# Homo sapiens NRCAM Neuronal cell adhesion molecule (entries 1 to 204 of 408)

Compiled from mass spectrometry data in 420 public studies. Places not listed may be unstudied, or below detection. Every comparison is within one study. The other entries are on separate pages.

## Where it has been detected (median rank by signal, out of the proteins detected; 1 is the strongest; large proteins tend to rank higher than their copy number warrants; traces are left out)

- motor cortex  no. 40 of 3000 (1 study)
- cerebrospinal fluid  no. 74 of 680 (34 studies, middle half 49 to 86)
- dorsolateral prefrontal cortex  no. 180 of 2800 (1 study)
- frontal cortex  no. 230 of 3500 (6 studies, 65 to 370)
- entorhinal cortex  no. 290 of 4800 (1 study)
- hippocampus  no. 280 of 4100 (4 studies, 160 to 440)
- temporal cortex  no. 300 of 4800 (2 studies, 290 to 310)
- hippocampal graft (Homo sapiens with Mus musculus)  no. 380 of 7600 (1 study)
- CA1 region of hippocampus  no. 340 of 5300 (1 study)
- white matter  no. 240 of 2600 (5 studies, 100 to 880)
- prefrontal cortex  no. 200 of 1600 (3 studies, 110 to 280)
- cerebral cortex  no. 330 of 4600 (6 studies, 170 to 740)
- temporal lobe  no. 300 of 3800 (1 study)
- brain  no. 340 of 4500 (4 studies, 260 to 810)
- cerebellum  no. 340 of 3700 (5 studies, 150 to 500)
- perirhinal cortex  no. 430 of 4900 (1 study)
- lens  no. 190 of 880 (2 studies, 130 to 260)
- aqueous humor  no. 180 of 740 (6 studies, 140 to 220)
- amygdala  no. 270 of 1700 (1 study)
- occipital cortex  no. 430 of 3800 (1 study)
- cerebellar cortex  no. 270 of 1500 (1 study)
- meninges  no. 350 of 2400 (1 study)
- parietal cortex  no. 430 of 3700 (1 study)
- olfactory bulb  no. 400 of 3000 (2 studies, 280 to 530)
- vitreous humor  no. 190 of 600 (4 studies, 65 to 320)
- medulloblastoma tumor  no. 720 of 8300 (1 study)
- medulloblastoma  no. 740 of 7700 (2 studies, 690 to 790)
- dentate gyrus  no. 610 of 4900 (1 study)
- medulla oblongata  no. 490 of 2900 (1 study)
- adipocytes  no. 520 of 3000 (1 study)
- iPSC-derived neural cells  no. 870 of 8300 (1 study)
- brainstem  no. 660 of 4000 (1 study)
- iPSC-derived astrocytes (Homo sapiens with JC polyomavirus)  no. 900 of 7600 (1 study)
- glioblastoma tumor  no. 580 of 3100 (1 study)
- middle temporal gyrus  no. 620 of 3200 (1 study)
- A549 cells (Homo sapiens with Simian adenovirus Y25 with Severe acute respiratory syndrome coronavirus 2)  no. 900 of 6400 (1 study)
- sensorimotor cortex  no. 660 of 3200 (1 study)
- cortical organoids  no. 870 of 4900 (3 studies, 530 to 2900)
- renal proximal tubular epithelial cells  no. 1100 of 7500 (1 study)
- high-grade glioma  no. 780 of 3500 (2 studies, 660 to 900)
- renal proximal tubular epithelial cells (Homo sapiens with BK polyomavirus)  no. 1200 of 7500 (1 study)
- substantia nigra  no. 770 of 3200 (4 studies, 340 to 1200)
- astrocytes (Homo sapiens with Human immunodeficiency virus 1 with Severe acute respiratory syndrome coronavirus 2)  no. 1000 of 5600 (1 study)
- COR-L24 cells  no. 1300 of 8500 (1 study)
- blood serum  no. 290 of 450 (1 study)
- coronary artery endothelial cells  no. 980 of 4700 (3 studies, 920 to 1500)
- astrocytes (Homo sapiens with Severe acute respiratory syndrome coronavirus 2)  no. 1200 of 5600 (1 study)
- A549 cells (Homo sapiens with Severe acute respiratory syndrome coronavirus 2)  no. 1200 of 5500 (2 studies, 1100 to 1200)
- seminal vesicle  no. 680 of 1800 (1 study)
- SH-SY5Y cells  no. 1400 of 7300 (12 studies, middle half 860 to 2300)
- glioblastoma  no. 780 of 2300 (5 studies, 400 to 4400)
- A549-ACE2 cells  no. 1300 of 6000 (2 studies, 860 to 1700)
- subplate  no. 480 of 830 (1 study)
- spinal cord  no. 490 of 820 (1 study)
- induced neurons  no. 1300 of 5900 (5 studies, 760 to 4100)
- blood plasma  no. 500 of 840 (3 studies, 300 to 540)
- iPSC-derived neuronal cells  no. 1600 of 7600 (1 study)
- DKFZ-BT40 cells  no. 1300 of 5600 (1 study)
- TT cells  no. 1600 of 8100 (1 study)
- cerebellar white matter  no. 550 of 890 (1 study)
- striatum  no. 540 of 840 (1 study)
- iPSC-derived cortical neurons  no. 1400 of 5500 (2 studies, 560 to 2300)
- amniotic fluid  no. 800 of 1700 (2 studies, 390 to 1200)
- A549 cells  no. 1500 of 6200 (25 studies, middle half 920 to 2900)
- mammary epithelial and breast cancer cell lines  no. 1300 of 4300 (1 study)
- U251 cells  no. 1500 of 5400 (3 studies, 840 to 2700)
- SK-N-BE(2) cells  no. 1700 of 6600 (2 studies, 1500 to 1800)
- MEL202 R625G-DEG cells  no. 1800 of 7900 (1 study)
- Huh1 cells  no. 1600 of 5900 (2 studies, 980 to 2300)
- paraganglioma  no. 1300 of 3500 (1 study)
- iPSC-derived neurons  no. 1800 of 6800 (4 studies, 1500 to 2500)
- HCCLM3 cells  no. 1700 of 5800 (1 study)
- H460 cells  no. 1200 of 3000 (1 study)
- SK-N-BE(2)-C cells  no. 1600 of 4700 (1 study)
- A549 cells (Homo sapiens with Human adenovirus C serotype 5)  no. 1700 of 5600 (1 study)
- cardiac fibroblasts  no. 1100 of 2400 (1 study)
- glioblastoma primary cells  no. 1300 of 3200 (1 study)
- anterior lens capsule  no. 1700 of 5500 (1 study)
- skeletal muscle fibers  no. 1100 of 2200 (1 study)
- pluripotent stem cell-derived neurons  no. 1500 of 4100 (1 study)
- GSC456 glioblastoma stem cells  no. 2000 of 7000 (1 study)
- BE(2)-C cells  no. 1800 of 5400 (2 studies, 1500 to 2100)
- endothelial cells  no. 1600 of 4300 (1 study)
- SK-N-SH cells  no. 1400 of 3300 (1 study)
- A549-ACE2 cells (Homo sapiens with Severe acute respiratory syndrome coronavirus 2)  no. 1900 of 6000 (2 studies)
- adrenal gland  no. 2000 of 6300 (3 studies, 1700 to 3100)
- astrocytes  no. 1700 of 4800 (2 studies, 1300 to 2200)
- A-498 cells  no. 2200 of 7400 (1 study)
- cortical plate  no. 1300 of 2600 (1 study)
- SK-N-SH cells (Homo sapiens with Japanese encephalitis virus)  no. 1400 of 3200 (1 study)
- neural progenitor cells  no. 2200 of 7300 (3 studies, 820 to 2500)
- iPSC-derived midbrain dopaminergic neurons  no. 2200 of 6800 (2 studies, 1500 to 2800)
- A549-ACE2 cells (Homo sapiens with Severe acute respiratory syndrome-related coronavirus)  no. 2000 of 5700 (1 study)
- SGBS preadipocytes  no. 1400 of 2600 (1 study)
- T2 cells  no. 1900 of 4700 (1 study)
- frontal lobe  no. 1500 of 3000 (1 study)
- 1411H cells  no. 1300 of 2100 (1 study)
- BT-474 cells  no. 2200 of 6100 (3 studies, 1700 to 3000)
- differentiated neural progenitor cells  no. 2100 of 5900 (1 study)
- KCNR cells  no. 2600 of 8700 (1 study)
- SU-DIPGXIII cells  no. 1400 of 2600 (1 study)
- ReN-derived astrocytes  no. 1400 of 2300 (1 study)
- A549 cells (Homo sapiens with Influenza B virus)  no. 2100 of 5300 (1 study)
- craniopharyngioma  no. 1700 of 3600 (1 study)
- neural stem cells  no. 2700 of 8400 (2 studies, 2600 to 2700)
- Mast97 cells  no. 2700 of 8700 (1 study)
- ECRF24 cells  no. 1700 of 3300 (1 study)
- iPSC-derived dopaminergic neurons  no. 2800 of 8800 (1 study)
- cerebral organoids  no. 2400 of 6500 (6 studies, 1000 to 3000)
- SK-N-SH cells (Homo sapiens with West Nile virus)  no. 1700 of 3200 (1 study)
- BT40 cells  no. 2100 of 4600 (1 study)
- exocrine pancreas  no. 2300 of 5800 (2 studies, 1800 to 2900)
- midbrain organoids  no. 2000 of 4400 (2 studies, 1000 to 3000)
- cortical neurons  no. 1400 of 2200 (1 study)
- exocrine pancreas parenchyma  no. 2400 of 5900 (1 study)
- A549-hACE2 cells  no. 2500 of 6700 (1 study)
- pancreatic islets  no. 2400 of 5800 (2 studies)
- MCF-7 cells  no. 2200 of 5000 (19 studies, middle half 1600 to 3600)
- blood outgrowth endothelial cells  no. 2900 of 8300 (1 study)
- hESC-derived organoids  no. 2700 of 7200 (1 study)
- SK-MEL-28 cells  no. 3300 of 11000 (1 study)
- brain microvascular endothelial cells  no. 2200 of 4900 (5 studies, 900 to 2400)
- pericytes (Homo sapiens with Severe acute respiratory syndrome coronavirus 2)  no. 2600 of 6500 (1 study)
- aortic endothelial cells  no. 3000 of 8600 (1 study)
- diffuse intrinsic pontine glioma cells  no. 2100 of 4100 (1 study)
- brain endothelial cells  no. 3000 of 8500 (1 study)
- endothelial colony forming cells  no. 3000 of 8300 (1 study)
- umbilical vein endothelial cells  no. 2600 of 6200 (2 studies, 2000 to 3200)
- A549-hACE2 cells (Homo sapiens with Severe acute respiratory syndrome coronavirus 2)  no. 2700 of 6700 (1 study)
- Purkinje cells  no. 1900 of 3400 (1 study)
- pericytes (Homo sapiens with Human immunodeficiency virus 1 with Severe acute respiratory syndrome coronavirus 2)  no. 2700 of 6500 (1 study)
- pancreatic neuroendocrine neoplasm  no. 2900 of 7000 (1 study)
- A549 cells (Homo sapiens with Influenza A virus)  no. 2900 of 7100 (2 studies, 2100 to 3800)
- RD cells (Homo sapiens with Enterovirus A71)  no. 1800 of 2600 (1 study)
- lung microvascular endothelial cells  no. 2400 of 4600 (1 study)
- pancreas  no. 2600 of 5400 (4 studies, 860 to 3800)
- SUM159PT cells  no. 3000 of 6800 (2 studies, 1900 to 4100)
- JHOC-5 cells  no. 3000 of 6900 (2 studies, 2700 to 3300)
- iPSC-derived astrocytes  no. 3000 of 6800 (4 studies, 1400 to 4500)
- kidney  no. 2900 of 6400 (1 study)
- SK-N-BE(2) cells (Homo sapiens with Human alphaherpesvirus 3)  no. 2700 of 5600 (1 study)
- kidney endothelial cells  no. 3400 of 8500 (1 study)
- MCF7 and T47D cells  no. 3200 of 7400 (1 study)
- patient-derived glioblastoma cells  no. 2400 of 4100 (1 study)
- Caco-2 cells  no. 2800 of 5900 (2 studies, 2600 to 3000)
- brain organoids (Homo sapiens with Oropouche virus)  no. 2700 of 5200 (1 study)
- Caco-2 cells (Homo sapiens with Severe acute respiratory syndrome coronavirus 2)  no. 2900 of 5900 (2 studies, 2600 to 3100)
- cardiac endothelial cells  no. 3400 of 8400 (1 study)
- IGROV1 cells  no. 2700 of 5200 (1 study)
- MO3.13 cells  no. 2100 of 3200 (1 study)
- glioma stem cells  no. 3500 of 8500 (2 studies, 2900 to 4100)
- pancreatic tumor  no. 3500 of 8200 (2 studies, 2700 to 4200)
- pericytes  no. 3100 of 6500 (1 study)
- pancreatic stroma  no. 2800 of 5300 (1 study)
- iPSC-derived myoblasts  no. 2900 of 5700 (1 study)
- lung endothelial cells  no. 3600 of 8500 (1 study)
- HUVEC  no. 3400 of 7500 (4 studies, 1200 to 4000)
- NB1 cells  no. 3600 of 8300 (2 studies, 3100 to 4100)
- subcutaneous adipose tissue  no. 2700 of 4800 (2 studies, 2600 to 2800)
- endometrium  no. 2500 of 4000 (1 study)
- valve interstitial cells  no. 3500 of 7600 (1 study)
- choroid plexus organoids  no. 3300 of 6300 (1 study)
- lung tumor  no. 3000 of 5000 (2 studies, 2100 to 3800)
- LGG275 astrocytoma cells  no. 3100 of 5300 (1 study)
- premotor cortex  no. 2600 of 3700 (1 study)
- iPSC-derived midbrain progenitor cells  no. 3500 of 6700 (1 study)
- dermal fibroblasts  no. 3300 of 5800 (2 studies, 3100 to 3500)
- cultured adipocytes  no. 3400 of 6000 (1 study)
- Calu-3 cells (Homo sapiens with Severe acute respiratory syndrome coronavirus 2)  no. 3800 of 7400 (1 study)
- MAST109 cells  no. 4100 of 8700 (1 study)
- HMy2.C1R cells  no. 3900 of 7700 (1 study)
- Calu-3 cells  no. 3800 of 7400 (1 study)
- NCI-H660 cells  no. 4500 of 9500 (1 study)
- placenta barrier model  no. 4000 of 7000 (1 study)
- DKFZ-BT66 cells  no. 3600 of 5700 (1 study)
- kidney tubules  no. 3400 of 5000 (1 study)
- Flp-In T-REx 293 cells  no. 4400 of 8300 (1 study)
- Huh7 cells  no. 4300 of 7900 (6 studies, 2000 to 5100)
- T-REx-293 cells  no. 4700 of 8900 (1 study)
- kidney cortex  no. 3900 of 6200 (1 study)
- Flp-In 293 cells  no. 4400 of 7700 (1 study)
- telencephalic organoids  no. 3900 of 5900 (1 study)
- HEK293 Flp-In cells  no. 4700 of 8400 (1 study)
- Huh7 cells (Homo sapiens with SARS coronavirus)  no. 4100 of 6500 (1 study)
- Merkel cell carcinoma xenograft tumor (Homo sapiens with Mus musculus)  no. 5300 of 11000 (1 study)
- Ewing sarcoma cells  no. 4500 of 7300 (1 study)
- kidney tubulointerstitium  no. 4400 of 6800 (1 study)
- HEK293 cells  no. 4600 of 7300 (7 studies, 740 to 5500)
- VCaP cells  no. 4500 of 7100 (1 study)
- ovarian tumor  no. 4700 of 7300 (3 studies, 4200 to 5000)
- prostate cancer organoids  no. 4700 of 7100 (1 study)
- Huh7 cells (Homo sapiens with Severe acute respiratory syndrome coronavirus 2)  no. 4800 of 7600 (1 study)
- liver endothelial cells  no. 5200 of 8400 (1 study)
- HEK293T cells  no. 5100 of 8100 (5 studies, 4100 to 6800)
- Ishikawa cells  no. 4700 of 6800 (1 study)
- MDA-MB-468 cells  no. 5900 of 11000 (1 study)
- NCI-H929 cells  no. 5800 of 8500 (1 study)
- lung  no. 6400 of 9800 (2 studies, 5900 to 6800)
- iPSC-derived cardiomyocytes  no. 7200 of 11000 (1 study)
- LS180 cells  no. 7200 of 11000 (1 study)

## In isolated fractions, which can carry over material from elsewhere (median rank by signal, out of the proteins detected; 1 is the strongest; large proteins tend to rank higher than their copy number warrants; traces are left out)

- SH-SY5Y cells, cell surface  no. 35 of 2300 (1 study)
- MHCC97L cells, culture medium  no. 33 of 1100 (1 study)
- HCC4018 cells, culture medium  no. 42 of 1500 (1 study)
- 1411H cells, culture medium  no. 39 of 990 (1 study)